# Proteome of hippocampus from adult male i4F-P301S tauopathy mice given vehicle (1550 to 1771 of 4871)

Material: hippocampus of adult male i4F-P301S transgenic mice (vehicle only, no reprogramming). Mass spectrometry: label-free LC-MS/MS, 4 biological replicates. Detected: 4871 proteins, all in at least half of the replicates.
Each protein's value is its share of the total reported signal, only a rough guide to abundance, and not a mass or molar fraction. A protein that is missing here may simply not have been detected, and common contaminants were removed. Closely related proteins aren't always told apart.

gene	protein	amount (ppm)
Ggct	Gamma-glutamylcyclotransferase	65
Homer2	Homer protein homolog 2	65
Cd82	CD82 antigen	65
Alg2	Alpha-1,3/1,6-mannosyltransferase ALG2	65
Sh3gl3	Endophilin-A3	65
Cdh13	Cadherin-13	65
Septin3	Neuronal-specific septin-3	65
Rpl7a	Large ribosomal subunit protein eL8	65
Cul1	Cullin-1	65
Shmt2	Serine hydroxymethyltransferase, mitochondrial	65
Gorasp2	Golgi reassembly-stacking protein 2	64
Tra2b	Transformer-2 protein homolog beta	64
Eif3k	Eukaryotic translation initiation factor 3 subunit K	64
Tspan2	Tetraspanin-2	64
Exoc3	Exocyst complex component 3	64
Reps2	RalBP1-associated Eps domain-containing protein 2	64
Phyhipl	Phytanoyl-CoA hydroxylase-interacting protein-like	64
Prune1	Exopolyphosphatase PRUNE1	64
Manf	Mesencephalic astrocyte-derived neurotrophic factor	64
Dgkz	Diacylglycerol kinase zeta	63
Thnsl1	Threonine synthase-like 1	63
Ppfia3	Liprin-alpha-3	63
Uba6	Ubiquitin-like modifier-activating enzyme 6	63
Pycr2	Pyrroline-5-carboxylate reductase 2	63
Ufm1	Ubiquitin-fold modifier 1	63
Rpl6	Large ribosomal subunit protein eL6	62
Pgm2	Phosphopentomutase	62
Akr1e2	1,5-anhydro-D-fructose reductase	62
Txndc17	Thioredoxin domain-containing protein 17	62
Hfm1	Probable ATP-dependent DNA helicase HFM1	62
Fis1	Mitochondrial fission 1 protein	62
Myg1	MYG1 exonuclease	62
Abce1	ATP-binding cassette sub-family E member 1	62
Ksr1	Kinase suppressor of Ras 1	62
Gcdh	Glutaryl-CoA dehydrogenase, mitochondrial	62
Sarnp	SAP domain-containing ribonucleoprotein	62
Gclm	Glutamate--cysteine ligase regulatory subunit	62
Commd2	COMM domain-containing protein 2	62
Ndufa1	NADH dehydrogenase [ubiquinone] 1 alpha subcomplex subunit 1	61
Fdps	Farnesyl pyrophosphate synthase	61
Rbm3	RNA-binding protein 3	61
Rap1a	Ras-related protein Rap-1A	61
Gldc	Glycine dehydrogenase (decarboxylating), mitochondrial	61
Rangap1	Ran GTPase-activating protein 1	61
Rsu1	Ras suppressor protein 1	61
Rps15	Small ribosomal subunit protein uS19	61
Uap1l1	UDP-N-acetylhexosamine pyrophosphorylase-like protein 1	61
Eif3g	Eukaryotic translation initiation factor 3 subunit G	61
Fam98b	Protein FAM98B	61
Gnpda1	Glucosamine-6-phosphate deaminase 1	61
U2af2	Splicing factor U2AF 65 kDa subunit	61
Ptpn9	Tyrosine-protein phosphatase non-receptor type 9	61
Ccdc6	Coiled-coil domain-containing protein 6	61
Ccdc22	Coiled-coil domain-containing protein 22	61
Gipc1	PDZ domain-containing protein GIPC1	60
Rdh14	Retinol dehydrogenase 14	60
Pex5l	PEX5-related protein	60
Ptprn2	Receptor-type tyrosine-protein phosphatase N2	60
Flad1	FAD synthase	60
Trmt112	Multifunctional methyltransferase subunit TRM112-like protein	60
P01878	Ig alpha chain C region	60
Ddx17	Probable ATP-dependent RNA helicase DDX17	60
Cryzl2	Quinone oxidoreductase-like protein 2	60
Atg7	Ubiquitin-like modifier-activating enzyme ATG7	60
U2af1	Splicing factor U2AF 35 kDa subunit	60
Me2	NAD-dependent malic enzyme, mitochondrial	60
Hnrnpll	Heterogeneous nuclear ribonucleoprotein L-like	60
Uchl3	Ubiquitin carboxyl-terminal hydrolase isozyme L3	60
Gnl1	Guanine nucleotide-binding protein-like 1	60
Pef1	Peflin	60
Nol3	Nucleolar protein 3	59
Oxsr1	Serine/threonine-protein kinase OSR1	59
Gstm7	Glutathione S-transferase Mu 7	59
Cdc5l	Cell division cycle 5-like protein	59
Sepsecs	O-phosphoseryl-tRNA(Sec) selenium transferase	59
Gfm1	Elongation factor G, mitochondrial	59
Aimp1	Aminoacyl tRNA synthase complex-interacting multifunctional protein 1	59
Grb2	Growth factor receptor-bound protein 2	59
Eml1	Echinoderm microtubule-associated protein-like 1	59
Rab4b	Ras-related protein Rab-4B	59
Dmwd	Dystrophia myotonica WD repeat-containing protein	59
As3mt	Arsenite methyltransferase	59
Paip1	Polyadenylate-binding protein-interacting protein 1	59
Clasp1	CLIP-associating protein 1	59
Rab5b	Ras-related protein Rab-5B	59
Avl9	Late secretory pathway protein AVL9 homolog	59
Vbp1	Prefoldin subunit 3	59
Macrod1	ADP-ribose glycohydrolase MACROD1	58
Eipr1	EARP and GARP complex-interacting protein 1	58
Txndc5	Thioredoxin domain-containing protein 5	58
Lrrc40	Leucine-rich repeat-containing protein 40	58
Brsk1	Serine/threonine-protein kinase BRSK1	58
Stoml2	Stomatin-like protein 2, mitochondrial	58
Fbxo41	F-box only protein 41	58
Vps28	Vacuolar protein sorting-associated protein 28 homolog	58
Eif3j1	Eukaryotic translation initiation factor 3 subunit J-A	58
Dag1	Dystroglycan 1	58
Acbd3	Golgi resident protein GCP60	58
Tmx2	Thioredoxin-related transmembrane protein 2	58
Bsn	Protein bassoon	58
Scrn3	Secernin-3	58
Scamp3	Secretory carrier-associated membrane protein 3	58
Taok1	Serine/threonine-protein kinase TAO1	58
Lztfl1	Leucine zipper transcription factor-like protein 1	58
Exoc2	Exocyst complex component 2	57
Rpl38	Large ribosomal subunit protein eL38	57
Coasy	Bifunctional coenzyme A synthase	57
Thrap3	Thyroid hormone receptor-associated protein 3	57
Chmp2a	Charged multivesicular body protein 2a	57
Drg2	Developmentally-regulated GTP-binding protein 2	56
Hmox2	Heme oxygenase 2	56
Slc2a13	Proton myo-inositol cotransporter	56
Gpr37l1	G-protein coupled receptor 37-like 1	56
Scfd1	Sec1 family domain-containing protein 1	56
Cuta	Protein CutA	56
Rlbp1	Retinaldehyde-binding protein 1	56
Sort1	Sortilin	56
Tspan7	Tetraspanin-7	56
Hnmt	Histamine N-methyltransferase	56
Fdxr	NADPH:adrenodoxin oxidoreductase, mitochondrial	56
Lsm3	U6 snRNA-associated Sm-like protein LSm3	56
Vps13a	Intermembrane lipid transfer protein VPS13A	56
Timm50	Mitochondrial import inner membrane translocase subunit TIM50	56
Hexa	Beta-hexosaminidase subunit alpha	55
Lman1	Protein ERGIC-53	55
Smc3	Structural maintenance of chromosomes protein 3	55
Gabra1	Gamma-aminobutyric acid receptor subunit alpha-1	55
Ppa2	Inorganic pyrophosphatase 2, mitochondrial	55
S100a4	Protein S100-A4	55
Wfs1	Wolframin	55
Lrrc57	Leucine-rich repeat-containing protein 57	55
Mug1	Murinoglobulin-1	55
Diras1	GTP-binding protein Di-Ras1	54
Pdcd10	Programmed cell death protein 10	54
Slc25a27	Mitochondrial uncoupling protein 4	54
Lman2	Vesicular integral-membrane protein VIP36	54
Mtap	S-methyl-5'-thioadenosine phosphorylase	54
Pdlim4	PDZ and LIM domain protein 4	54
Rps2	Small ribosomal subunit protein uS5	54
Nck2	Cytoplasmic protein NCK2	54
Actr3b	Actin-related protein 3B	54
Gabrb3	Gamma-aminobutyric acid receptor subunit beta-3	54
Prickle2	Prickle-like protein 2	54
Dnajc7	DnaJ homolog subfamily C member 7	54
Rps24	Small ribosomal subunit protein eS24	54
Trappc2l	Trafficking protein particle complex subunit 2-like protein	54
Bcs1l	Mitochondrial chaperone BCS1	54
Pdk1	[Pyruvate dehydrogenase (acetyl-transferring)] kinase isozyme 1, mitochondrial	54
Pdp1	[Pyruvate dehydrogenase [acetyl-transferring]]-phosphatase 1, mitochondrial	54
Rnps1	RNA-binding protein with serine-rich domain 1	53
Agfg2	Arf-GAP domain and FG repeat-containing protein 2	53
Elp1	Elongator complex protein 1	53
Ppm1f	Protein phosphatase 1F	53
Prodh	Proline dehydrogenase 1, mitochondrial	53
Tom1	Target of Myb1 membrane trafficking protein	53
Npl	N-acetylneuraminate lyase	53
Erbin	Erbin	53
Fxyd6	FXYD domain-containing ion transport regulator 6	53
Bpgm	Bisphosphoglycerate mutase	53
Kars1	Lysine--tRNA ligase	53
Timm10b	Mitochondrial import inner membrane translocase subunit Tim10 B	53
Bckdha	2-oxoisovalerate dehydrogenase subunit alpha, mitochondrial	53
Pdlim5	PDZ and LIM domain protein 5	53
Pycr3	Pyrroline-5-carboxylate reductase 3	53
Cbx3	Chromobox protein homolog 3	53
Rab8b	Ras-related protein Rab-8B	53
Kpna3	Importin subunit alpha-4	53
Timm8a1	Mitochondrial import inner membrane translocase subunit Tim8 A	52
Cul2	Cullin-2	52
Aacs	Acetoacetyl-CoA synthetase	52
Cbs	Cystathionine beta-synthase	52
Wdr77	Methylosome protein WDR77	52
Sncg	Gamma-synuclein	52
Inpp4a	Inositol polyphosphate-4-phosphatase type I A	52
Cp	Ceruloplasmin	52
Sec13	Protein SEC13 homolog	52
Sorcs2	VPS10 domain-containing receptor SorCS2	52
Eif6	Eukaryotic translation initiation factor 6	52
Hmgcl	Hydroxymethylglutaryl-CoA lyase, mitochondrial	52
Kcnj10	ATP-sensitive inward rectifier potassium channel 10	52
Nploc4	Nuclear protein localization protein 4 homolog	52
Iscu	Iron-sulfur cluster assembly enzyme ISCU	52
Ppm1h	Protein phosphatase 1H	52
Wipi2	WD repeat domain phosphoinositide-interacting protein 2	52
Kgd4	Alpha-ketoglutarate dehydrogenase component 4	52
Btbd17	BTB/POZ domain-containing protein 17	52
Fbxo22	F-box only protein 22	52
Scn2b	Sodium channel regulatory subunit beta-2	52
Iqgap2	Ras GTPase-activating-like protein IQGAP2	51
Srsf6	Serine/arginine-rich splicing factor 6	51
Sdr39u1	Epimerase family protein SDR39U1	51
Tmx3	Protein disulfide-isomerase TMX3	51
Ado	2-aminoethanethiol dioxygenase	51
Pmpcb	Mitochondrial-processing peptidase subunit beta	51
Syn3	Synapsin-3	51
Tns1	Tensin-1	51
Pitpnb	Phosphatidylinositol transfer protein beta isoform	51
Abhd14b	Putative protein-lysine deacylase ABHD14B	51
Pak3	Serine/threonine-protein kinase PAK 3	51
Arhgap23	Rho GTPase-activating protein 23	51
Copg1	Coatomer subunit gamma-1	51
Mcts1	Malignant T-cell-amplified sequence 1	51
Stxbp6	Syntaxin-binding protein 6	51
Suox	Sulfite oxidase, mitochondrial	51
Arpin	Arpin	51
Rab27a	Ras-related protein Rab-27A	50
Ptprf	Receptor-type tyrosine-protein phosphatase F	50
Acy1	Aminoacylase-1	50
Gdpd1	Lysophospholipase D GDPD1	50
Elavl3	ELAV-like protein 3	50
Supt6h	Transcription elongation factor SPT6	50
Dnajc3	DnaJ homolog subfamily C member 3	50
Tiprl	TIP41-like protein	50
Rela	Transcription factor p65	50
Micu3	Calcium uptake protein 3, mitochondrial	50
Arfgef2	Brefeldin A-inhibited guanine nucleotide-exchange protein 2	50
Snap29	Synaptosomal-associated protein 29	50
Emd	Emerin	50
Dazap1	DAZ-associated protein 1	50
Hdac6	Protein deacetylase HDAC6	50
Pank4	4'-phosphopantetheine phosphatase	49
Snrpf	Small nuclear ribonucleoprotein F	49